## Syx7 (LD23667p) in Drosophila melanogaster

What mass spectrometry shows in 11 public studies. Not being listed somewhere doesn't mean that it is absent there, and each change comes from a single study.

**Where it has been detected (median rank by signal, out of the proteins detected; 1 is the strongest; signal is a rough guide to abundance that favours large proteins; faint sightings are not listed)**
  prepupa; rank 2000 of 6900 (1 study)
  head; rank 2300 of 5300 (3 studies, 2000 to 2500)
  S2R+ cells; rank 2500 of 4200 (1 study)
  larva; rank 2900 of 5100 (2 studies, 2400 to 3400)
  testis; rank 3400 of 5700 (1 study)

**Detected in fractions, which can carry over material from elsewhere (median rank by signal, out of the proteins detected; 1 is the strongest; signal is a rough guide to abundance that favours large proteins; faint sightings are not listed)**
  S2 cells, lipid droplets; rank 830 of 4100 (1 study)
  L2-4 cells, final pellet; rank 750 of 3300 (1 study)
  L2-4 cells, membranes; rank 1100 of 3900 (1 study)

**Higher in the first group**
  dissected guts of adult male Drosophila melanogaster; P. entomophila infection (6 h) vs uninfected: 1.8-fold (n=5)
  dissected guts of adult male Drosophila melanogaster; P. entomophila infection (16 h) vs uninfected: 1.8-fold (n=5)
  dissected guts of adult female Drosophila melanogaster; P. entomophila infection (16 h) vs uninfected: 2.4-fold (n=5)
  Drosophila melanogaster prepupae; Lsp2 knockdown vs control: 1.6-fold (n=6)

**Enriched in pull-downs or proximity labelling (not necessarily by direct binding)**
  streptavidin pull-downs of biotinylated proteins from flies with pan-neuronal expression of TurboID-Rab2; active TurboID-Rab2 Q65L vs inactive TurboID-Rab2 S20N: quantified only in Rab2 Q65L active (n=4)